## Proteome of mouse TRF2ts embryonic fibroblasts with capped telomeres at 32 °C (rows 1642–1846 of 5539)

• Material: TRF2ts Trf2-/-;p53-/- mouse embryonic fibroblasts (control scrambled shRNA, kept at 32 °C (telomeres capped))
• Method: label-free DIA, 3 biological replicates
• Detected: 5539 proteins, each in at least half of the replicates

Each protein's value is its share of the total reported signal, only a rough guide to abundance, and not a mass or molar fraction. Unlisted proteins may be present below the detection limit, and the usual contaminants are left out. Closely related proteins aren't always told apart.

symbol,abundance (ppm)
Oxsr1,65
Mettl1,65
Pitrm1,65
Lmnb2,65
S100a13,64
Naxe,64
Nmral1,64
Cyp51a1,64
Rae1,64
Arih1,64
Fam98b,64
Dnpep,64
Gna11,64
Ddx47,64
Pdlim1,64
Dhx36,64
Msh2,64
Fdps,64
Faf1,64
Noc2l,64
Acadvl,64
Raver1,64
Dab2,64
Timm44,63
Phpt1,63
Srp54,63
Polr1c,63
Ntmt1,63
Prep,63
Stau1,63
Pimreg,63
Ncbp1,63
Kdm4a,63
Ndrg3,63
Ndufb4,63
Dync1li1,63
Manf,63
Copb1,63
Tjp2,63
Vps4b,63
Smarca4,63
Cnot1,63
Nol10,63
Tax1bp1,63
Ociad1,63
Snx1,63
Pin1,63
Cbr3,62
Mthfd2,62
Kif2a,62
Q8C3W1,62
Naa25,62
Dap,62
Cope,62
Neo1,62
Ogt,62
Atl3,62
Pbdc1,62
Wdr70,62
Pabpn1,62
Hdgfl2,62
Stk24,62
Dhx30,62
Ap2m1,61
Supt6h,61
Erh,61
Ube2o,61
Fdx1,61
Cpsf4,61
Rbm19,61
Zranb2,61
Mcmbp,61
Kgd4,61
Gyg1,61
Asph,61
Yrdc,61
Hmbs,60
Nap1l4,60
Mtbp,60
Polr1d,60
Fh,60
Psmb5,60
Man2a1,60
Cpne3,60
Prickle2,60
Cbfb,60
Actl6a,60
Degs1,60
Gm2a,60
Tnc,60
Rbms2,60
Csnk2a1,60
Sltm,60
Farp1,59
Nosip,59
Grsf1,59
Cfap20,59
Derpc,59
Rab9a,59
Itpa,59
Asah1,59
Champ1,59
Dnajc3,59
Spcs2,59
Senp3,59
Pgm3,59
Vps36,59
Ddrgk1,59
Msto1,58
Nup88,58
Exosc1,58
Eea1,58
Cdkn2b,58
Atp6v1h,58
Dync1li2,58
Dohh,58
Rfc3,58
Poldip2,58
Hadh,58
Plcb3,58
Slc25a1,58
Nup214,58
Rad18,58
Rbm27,58
Emc7,58
Rrm2,58
Sntb2,58
Picalm,58
Rcl1,58
Gapvd1,58
Rab1b,58
Nek7,58
Macroh2a2,57
Thoc2,57
Bag2,57
Kif11,57
Ankrd17,57
Diablo,57
Actr6,57
Cyrib,57
Map2k1,57
Znf583,57
Gnl1,57
Rfc2,57
Nup155,57
Bcat1,57
Nfu1,57
Tmed9,57
Rbm34,57
Nhlrc2,57
Rps6ka1/Rps6ka3,57
Q3U6N9,56
Pold1,56
Rnmt,56
Sfxn1,56
Bard1,56
Acadm,56
Capn1,56
Atad3a,56
Aurka,56
Sec23a,56
Map2k4,56
Rad21,56
Cdc40,56
Dap3,56
Cox17,56
Hmox2,56
Trap1,56
Mrpl46,56
Sbno1,56
Iws1,56
Cd34,56
Dcps,56
Sart1,55
Cpd,55
Irgq,55
Qtrt1,55
Hook3,55
Ngdn,55
Dcun1d5,55
Gtf2e1,55
H2bc26/H2bu2,55
Ddx54,55
Dctn6,55
Letm1,55
Polr1a,55
Srprb,55
Fnta,55
Bcl10,55
Eps15l1,55
Mbnl1,55
Luzp1,55
Rtf1,55
Eppk1,55
Casp6,55
Dnaaf5,54
H1-3,54
Fkbp8,54
Stom,54
Rpap3,54
Arhgap21,54
Rcn1,54
Eri1,54
Tmem237,54
Tnpo2,54